**TMED5, Transmembrane emp24 domain-containing protein 5 in Homo sapiens [Q9Y3A6] (entries 1 to 245 of 736)**

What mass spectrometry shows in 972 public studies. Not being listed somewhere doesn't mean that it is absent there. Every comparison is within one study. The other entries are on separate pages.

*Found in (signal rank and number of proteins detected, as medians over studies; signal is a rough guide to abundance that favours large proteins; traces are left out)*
- IMR-90 cells [rank 310 of 7500 (1 study)]
- thoracic aorta [rank 300 of 6800 (1 study)]
- CD8+ CAR-T cells [rank 530 of 6400 (1 study)]
- CD4+ CAR-T cells [rank 500 of 5100 (1 study)]
- KM12SM cells [rank 580 of 6700 (1 study)]
- induced hepatocytes [rank 570 of 5900 (1 study)]
- hepatocyte-like cells [rank 490 of 3300 (1 study)]
- limbal epithelial stem cells [rank 550 of 4100 (1 study)]
- Flp-In T-REx 293 cells [rank 820 of 8300 (1 study)]
- CD4+ T cells [rank 780 of 7700 (3 studies, 740 to 1200)]
- 143B cells [rank 620 of 4500 (1 study)]
- bile duct [rank 640 of 4600 (1 study)]
- primary hepatocytes [rank 680 of 4900 (3 studies, 590 to 1600)]
- KM12C cells [rank 820 of 6800 (1 study)]
- coronary artery smooth muscle cells [rank 600 of 3600 (2 studies, 250 to 950)]
- bronchoalveolar lavage fluid [rank 680 of 4600 (1 study)]
- NCI-H660 cells [rank 980 of 9500 (1 study)]
- hepatocyte spheroids [rank 570 of 3200 (3 studies, 490 to 960)]
- prostate cancer cells [rank 950 of 8400 (2 studies, 890 to 1000)]
- HEL cells [rank 780 of 5500 (1 study)]
- hepatic stellate cells [rank 850 of 6400 (1 study)]
- vertebra [rank 820 of 5700 (1 study)]
- cholangiocytes [rank 940 of 7500 (1 study)]
- colon organoids [rank 940 of 7500 (1 study)]
- AMO-1 cells [rank 820 of 5300 (1 study)]
- Calu-3 cells [rank 990 of 7400 (2 studies, 790 to 1200)]
- pelvis bone marrow [rank 860 of 5500 (1 study)]
- colon goblet cells [rank 950 of 6800 (1 study)]
- iPSC-derived endothelial cells [rank 950 of 6700 (1 study)]
- HepG2 cells [rank 970 of 6400 (18 studies, middle half 820 to 1400)]
- Huh7 cells [rank 1000 of 7200 (11 studies, middle half 740 to 1900)]
- head and neck squamous cell carcinoma tumor [rank 1200 of 9200 (1 study)]
- cultured adipocytes [rank 960 of 6000 (1 study)]
- MFM223 and MDA-MB-231 cells [rank 1000 of 6900 (1 study)]
- cardiac fibroblasts [rank 800 of 3900 (1 study)]
- exocrine pancreas [rank 970 of 5800 (2 studies, 430 to 1500)]
- placenta barrier model [rank 1100 of 7000 (1 study)]
- neural stem cells [rank 1200 of 8400 (2 studies, 1100 to 1300)]
- liver metastasis [rank 1100 of 7000 (1 study)]
- BJ fibroblasts [rank 640 of 2500 (1 study)]
- cardiac endothelial cells [rank 1200 of 8400 (1 study)]
- H441 cells [rank 1100 of 7600 (3 studies, 810 to 1600)]
- leukemic stem/progenitor cells [rank 1200 of 7800 (1 study)]
- maternal-fetal contact region [rank 460 of 1200 (1 study)]
- intestinal organoid monolayers (Homo sapiens with microbial community) [rank 1100 of 6300 (1 study)]
- KYSE-270 cells [rank 1200 of 8300 (1 study)]
- Huh7 cells (Homo sapiens with Dengue virus) [rank 580 of 1800 (1 study)]
- HFF-1 cells (Homo sapiens with Monkeypox virus) [rank 760 of 3000 (1 study)]
- liver sinusoidal endothelial cells [rank 1100 of 6800 (1 study)]
- blood outgrowth endothelial cells [rank 1300 of 8300 (1 study)]
- RMG-1 cells [rank 700 of 2500 (1 study)]
- craniopharyngioma [rank 1000 of 5300 (1 study)]
- SNU-387 cells [rank 1100 of 6300 (2 studies, 1000 to 1200)]
- endometrial organoids [rank 460 of 1100 (1 study)]
- endothelial colony forming cells [rank 1300 of 8300 (1 study)]
- blood [rank 830 of 3400 (1 study)]
- EA.hy926 cells [rank 1300 of 7900 (2 studies, 690 to 1800)]
- monocyte-derived macrophages [rank 1000 of 5000 (8 studies, middle half 920 to 1200)]
- pancreatic stellate cells [rank 940 of 4200 (1 study)]
- amniotic fluid cells [rank 760 of 2700 (1 study)]
- HFF-1 cells [rank 1000 of 4700 (4 studies, 780 to 2100)]
- skin tumor [rank 1200 of 6500 (1 study)]
- hepatic progenitor cells [rank 860 of 3400 (1 study)]
- EBC-1 cells [rank 1000 of 5000 (2 studies, 910 to 1200)]
- pluripotent stem cells [rank 1100 of 5600 (1 study)]
- pelvis [rank 1100 of 5400 (1 study)]
- PEO1 cells [rank 1200 of 6300 (1 study)]
- skull [rank 980 of 4200 (2 studies, 880 to 1100)]
- differentiated neural progenitor cells [rank 1200 of 5900 (1 study)]
- liver endothelial cells [rank 1400 of 8400 (1 study)]
- mobilized peripheral blood CD34+ cells [rank 1400 of 8300 (1 study)]
- H460 cells [rank 1200 of 6500 (1 study)]
- neural progenitor cells [rank 1300 of 7500 (2 studies, 1000 to 1600)]
- Huh7 cells (Homo sapiens with Poliovirus) [rank 650 of 1800 (1 study)]
- ME-1 cells [rank 1200 of 5800 (1 study)]
- LS174T cells [rank 1200 of 6000 (1 study)]
- rectal cancer [rank 1000 of 4000 (1 study)]
- carotid atherosclerotic plaque [rank 1100 of 4400 (1 study)]
- COR-L24 cells [rank 1500 of 8500 (1 study)]
- HepaRG cells [rank 750 of 2200 (3 studies, 340 to 850)]
- SU.86.86 cells [rank 1400 of 7900 (1 study)]
- N/TERT-1 keratinocytes [rank 1300 of 6900 (1 study)]
- mature monocyte-derived dendritic cells (Homo sapiens with human herpesvirus 1) [rank 980 of 3800 (1 study)]
- 2-cell embryo [rank 1300 of 6100 (1 study)]
- liver microtissues [rank 590 of 1300 (1 study)]
- hepatocytes [rank 980 of 3500 (7 studies, 460 to 1200)]
- Huh7 cells (Homo sapiens with Zika virus) [rank 700 of 1800 (1 study)]
- occipital artery [rank 1100 of 4200 (1 study)]
- hESC-derived organoids [rank 1400 of 7200 (1 study)]
- H1299 cells [rank 1400 of 7300 (3 studies)]
- THP-1 macrophages [rank 1200 of 4800 (8 studies, middle half 800 to 1800)]
- colorectal tumor [rank 1300 of 6100 (3 studies, 690 to 2100)]
- tumor-associated macrophages [rank 1100 of 4700 (2 studies, 760 to 1500)]
- sputum [rank 850 of 2600 (1 study)]
- prostate cancer organoids [rank 1400 of 7100 (1 study)]
- liver [rank 1200 of 4800 (18 studies, middle half 730 to 1500)]
- lung endothelial cells [rank 1600 of 8500 (1 study)]
- proximal tubular epithelial cells [rank 1400 of 6400 (1 study)]
- kidney endothelial cells [rank 1600 of 8500 (1 study)]
- monocyte-derived mature dendritic cells (Homo sapiens with Human alphaherpesvirus 1) [rank 1100 of 3900 (1 study)]
- JSQ-3 cells [rank 980 of 3300 (1 study)]
- gingival fibroblasts (Homo sapiens with Human alphaherpesvirus 1) [rank 1200 of 5200 (1 study)]
- A431 cells [rank 1400 of 6200 (4 studies, 570 to 1600)]
- aortic smooth muscle cells [rank 1300 of 5300 (1 study)]
- SW620 cells [rank 1400 of 6800 (3 studies, 1100 to 2700)]
- cultured cancer cells [rank 1600 of 8300 (1 study)]
- umbilical vein endothelial cells [rank 1300 of 5600 (4 studies, 910 to 1400)]
- brain endothelial cells [rank 1600 of 8500 (1 study)]
- Calu-3 cells (Homo sapiens with Severe acute respiratory syndrome coronavirus 2) [rank 1500 of 7400 (4 studies, 800 to 3500)]
- jejunal enterocytes [rank 1400 of 6200 (1 study)]
- iPSC-derived midbrain progenitor cells [rank 1500 of 6700 (1 study)]
- MCF10A cells [rank 1500 of 6300 (7 studies, 760 to 2600)]
- skin [rank 1300 of 4800 (3 studies, 630 to 2600)]
- LP-1 cells [rank 1700 of 8100 (1 study)]
- iPSC-derived astrocytes [rank 1500 of 6800 (4 studies, 860 to 2700)]
- HEK293 cells [rank 1500 of 6800 (35 studies, middle half 1000 to 2000)]
- MelJuSo cells [rank 1500 of 6700 (1 study)]
- MEG-01 cells [rank 1600 of 7300 (2 studies, 1500 to 1700)]
- granulosa cells [rank 1200 of 4000 (4 studies, 710 to 1900)]
- pancreas [rank 1200 of 4400 (4 studies, 1100 to 1500)]
- blood neutrophils [rank 1200 of 3800 (9 studies, middle half 1100 to 1400)]
- MOLM-13 cells [rank 1700 of 7600 (2 studies, 1500 to 1800)]
- astrocytes (Homo sapiens with Human immunodeficiency virus 1 with Severe acute respiratory syndrome coronavirus 2) [rank 1400 of 5600 (1 study)]
- stem cell-derived islets [rank 1300 of 4700 (1 study)]
- embryo [rank 660 of 1200 (1 study)]
- SaOS-2 cells [rank 1400 of 5400 (2 studies, 1100 to 1700)]
- CHME3 cells [rank 1200 of 3800 (1 study)]
- C3A cells [rank 1100 of 3400 (1 study)]
- keratinocytes [rank 1200 of 4000 (3 studies, 1200 to 1600)]
- jejunal enteroids [rank 1600 of 6700 (1 study)]
- patient-derived tumoroids [rank 1600 of 6600 (1 study)]
- skin mast cells [rank 1100 of 2900 (1 study)]
- liver spheroids [rank 1200 of 3700 (2 studies, 830 to 1500)]
- pericytes (Homo sapiens with Human immunodeficiency virus 1 with Severe acute respiratory syndrome coronavirus 2) [rank 1600 of 6500 (1 study)]
- HEK293 Flp-In cells [rank 1800 of 8400 (1 study)]
- bone marrow mesenchymal stromal cells [rank 1400 of 4800 (2 studies, 930 to 1800)]
- mature monocyte-derived dendritic cells (Homo sapiens with human herpesvirus 2) [rank 1200 of 3800 (1 study)]
- HT-29 cells [rank 1900 of 9100 (3 studies, 520 to 3300)]
- OECM-1 cells [rank 1600 of 6700 (1 study)]
- SEM cells [rank 1800 of 8100 (1 study)]
- myotubes [rank 1400 of 4800 (1 study)]
- SupT1 cells [rank 960 of 2300 (1 study)]
- T-REx-293 cells [rank 1700 of 7100 (2 studies, 1500 to 1900)]
- exocrine pancreas parenchyma [rank 1500 of 5900 (1 study)]
- adipose tissue mast cells [rank 1100 of 3000 (1 study)]
- amnion [rank 930 of 2100 (1 study)]
- circulating osteoprogenitor cells [rank 1100 of 2900 (1 study)]
- mammary xenograft tumor (Homo sapiens with Mus musculus) [rank 1800 of 8100 (1 study)]
- PC-3 cells [rank 1600 of 6600 (8 studies, middle half 1400 to 1900)]
- DU145 cells [rank 1600 of 6200 (2 studies, 760 to 2400)]
- trophectoderm-like cells [rank 1900 of 8600 (1 study)]
- Kasumi-1 cells [rank 1600 of 5900 (1 study)]
- skull bone marrow [rank 1300 of 4300 (1 study)]
- NUGC-4 cells [rank 980 of 2300 (1 study)]
- LGG275 astrocytoma cells [rank 1500 of 5300 (1 study)]
- thrombus [rank 980 of 2300 (1 study)]
- fibroblasts [rank 1700 of 6800 (5 studies, 1200 to 3400)]
- temporal artery [rank 1300 of 4200 (1 study)]
- KG-1 cells [rank 1600 of 6000 (1 study)]
- BLM cells [rank 1800 of 7700 (1 study)]
- pancreatic islets [rank 1600 of 5800 (2 studies, 1200 to 2000)]
- AGS cells [rank 1500 of 5300 (3 studies, 1300 to 1700)]
- pericytes (Homo sapiens with Severe acute respiratory syndrome coronavirus 2) [rank 1700 of 6500 (1 study)]
- SD-1 cells [rank 1600 of 5700 (1 study)]
- SQ20B cells [rank 1200 of 3200 (1 study)]
- DLD-1 cells [rank 1900 of 7800 (4 studies, 1300 to 2900)]
- macrophages [rank 1300 of 3600 (2 studies, 1200 to 1400)]
- U-87 MG cells [rank 1800 of 7400 (3 studies, 620 to 1800)]
- CD8+ T cell clones [rank 1100 of 2800 (1 study)]
- AC16 cells [rank 1700 of 6500 (2 studies, 1400 to 2000)]
- OPM-2 cells [rank 1900 of 8100 (1 study)]
- OVCAR-3 cells [rank 2000 of 8700 (2 studies)]
- HPAF-II cells [rank 1500 of 4900 (1 study)]
- UM-UC-3 cells [rank 1500 of 5200 (1 study)]
- Huh7 xenograft tumor (Homo sapiens with Mus musculus) [rank 1400 of 4400 (1 study)]
- dermal fibroblasts [rank 1600 of 5300 (10 studies, middle half 1200 to 2200)]
- lung microvascular endothelial cells [rank 1500 of 4600 (1 study)]
- monocyte-derived mature dendritic cells [rank 1300 of 3900 (1 study)]
- pancreatic cancer cells [rank 1700 of 5900 (2 studies)]
- VL-17A cells [rank 1700 of 6100 (1 study)]
- SW1463 cells [rank 2000 of 8600 (1 study)]
- astrocytes (Homo sapiens with Severe acute respiratory syndrome coronavirus 2) [rank 1600 of 5600 (1 study)]
- pleura [rank 1600 of 5500 (1 study)]
- T47D cells [rank 1500 of 4800 (4 studies, 1000 to 2000)]
- sperm [rank 1500 of 5000 (5 studies, 740 to 2000)]
- monocyte-derived mature dendritic cells (Homo sapiens with Human alphaherpesvirus 2) [rank 1400 of 3900 (1 study)]
- pheochromocytoma cells [rank 1300 of 3600 (1 study)]
- T cells [rank 1400 of 3900 (6 studies, 920 to 2700)]
- bone marrow mesenchymal stem cells [rank 1700 of 5500 (2 studies, 890 to 2400)]
- platelets [rank 1300 of 3500 (4 studies, 910 to 2100)]
- iPSC-derived macrophages [rank 1500 of 4500 (4 studies, 780 to 2200)]
- OV231 cells [rank 1900 of 7200 (1 study)]
- glioblastoma stem cells [rank 1100 of 2500 (1 study)]
- MUTZ-3 cells [rank 1400 of 4200 (1 study)]
- RERF-LC-KJ cells [rank 1300 of 3300 (1 study)]
- adipocytes [rank 1400 of 3700 (2 studies, 820 to 1900)]
- GAMG cells [rank 1900 of 7000 (2 studies, 1600 to 2200)]
- KGN cells [rank 1400 of 4100 (3 studies, 1200 to 2800)]
- tumor pericytes [rank 1700 of 5600 (1 study)]
- MM1 cells [rank 1700 of 5900 (3 studies, 1500 to 1800)]
- glioma stem cells [rank 2100 of 8500 (2 studies, 1600 to 2600)]
- mature monocyte-derived dendritic cells [rank 1400 of 3800 (1 study)]
- DKFZ-BT66 cells [rank 1700 of 5700 (1 study)]
- monocytes [rank 1200 of 2800 (3 studies, 1200 to 1300)]
- bone marrow mesenchymal progenitor cells [rank 1300 of 3500 (1 study)]
- CD4+CCR6+ T cells [rank 1600 of 5000 (1 study)]
- low-grade serous ovarian cancer cells [rank 1300 of 3400 (1 study)]
- THP-1 cells [rank 1600 of 5000 (14 studies, middle half 1200 to 2000)]
- adrenal gland [rank 1900 of 6900 (2 studies, 800 to 3000)]
- intermediate monocytes [rank 1500 of 4100 (1 study)]
- low-density neutrophils [rank 1300 of 3200 (1 study)]
- gastric cancer cell lines [rank 2000 of 7500 (1 study)]
- A673 cells [rank 1800 of 5900 (2 studies, 1600 to 1900)]
- iPSC-derived microglia [rank 1600 of 4800 (4 studies, 880 to 3000)]
- NCI-H2030 cells [rank 1700 of 5600 (2 studies, 1600 to 1900)]
- Hep3B2.1-7 cells [rank 1900 of 6600 (1 study)]
- iPSC-derived cardiac cells [rank 1900 of 6800 (1 study)]
- trophoblast stem cells [rank 1700 of 5200 (2 studies, 810 to 2600)]
- stratum corneum [rank 1400 of 3500 (1 study)]
- MIA PaCa-2 cells [rank 1800 of 5600 (10 studies, middle half 1400 to 2900)]
- U2OS cells [rank 1900 of 6400 (15 studies, middle half 1600 to 2700)]
- HepAD38 cells [rank 1600 of 4400 (1 study)]
- LUHMES cells [rank 1600 of 4700 (2 studies, 1600 to 1700)]
- AML blasts [rank 1800 of 5800 (2 studies, 1500 to 2100)]
- SCC61 cells [rank 1400 of 3300 (1 study)]
- PC-3 and PC-3M cells [rank 1200 of 2600 (1 study)]
- aortic endothelial cells [rank 1900 of 6100 (2 studies, 1400 to 2300)]
- 22Rv1 cells [rank 1700 of 5100 (8 studies, middle half 1100 to 2400)]
- neutrophils [rank 1300 of 3100 (4 studies, 900 to 1800)]
- HFF-1 cells (Homo sapiens with Human betaherpesvirus 5) [rank 1700 of 5100 (1 study)]
- hCMEC/D3 cells [rank 1800 of 5500 (2 studies, 1500 to 2100)]
- cytotrophoblast progenitor cells [rank 1300 of 2900 (1 study)]
- MV4-11 cells [rank 1900 of 6300 (6 studies, 1300 to 4200)]
- CuFi-5 cells [rank 1500 of 3700 (1 study)]
- CD8+ T cells [rank 1300 of 2900 (1 study)]
- PL-21 cells [rank 1900 of 5700 (1 study)]
- skin fibroblasts [rank 1600 of 4500 (6 studies, 670 to 2200)]
- coronary artery endothelial cells [rank 1500 of 3900 (2 studies, 1000 to 2000)]
- breast [rank 2000 of 6600 (2 studies, 1300 to 2700)]
- pancreatic ductal adenocarcinoma cells [rank 930 of 1400 (1 study)]
- EOL-1 cells [rank 1900 of 5900 (1 study)]
- NT2 cells [rank 1900 of 6100 (2 studies, 1200 to 2600)]
- bone marrow plasma cells [rank 1700 of 4900 (2 studies, 1500 to 2000)]
- organotypic epidermis [rank 2000 of 6700 (1 study)]
- SW480 cells [rank 2100 of 7400 (6 studies, 1300 to 2700)]